Complex I-B14.7 (B0491.5), Caenorhabditis elegans

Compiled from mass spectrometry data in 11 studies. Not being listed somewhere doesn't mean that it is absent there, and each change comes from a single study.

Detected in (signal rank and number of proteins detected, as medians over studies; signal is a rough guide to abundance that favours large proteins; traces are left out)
  whole organism | no. 590 of 4100 (2 studies, 500 to 680)
  young adult | no. 670 of 4900 (3 studies, 660 to 890)
  whole body | no. 750 of 5100 (3 studies, 510 to 790)
  dauer larva | no. 670 of 3100 (1 study)
  larva | no. 700 of 3300 (1 study)
  whole animal | no. 1400 of 2200 (1 study)

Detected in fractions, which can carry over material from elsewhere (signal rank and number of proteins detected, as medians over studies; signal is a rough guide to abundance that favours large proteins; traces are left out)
  whole-animal lysate, insoluble fraction | no. 420 of 2700 (1 study)

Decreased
  added Sip1 vs no added chaperone, in soluble fraction of lysate from non-synchronized hsp-17 deletion Caenorhabditis elegans heated at 37 °C: 7.1× (n=4)
  added Sip1 vs no added chaperone, in insoluble fraction of lysate from non-synchronized hsp-17 deletion Caenorhabditis elegans heated at 37 °C: 2.1× (n=4)
  day 15 vs day 1 of adulthood, wild type, in whole adult C. elegans worms: 1.6× (n=4)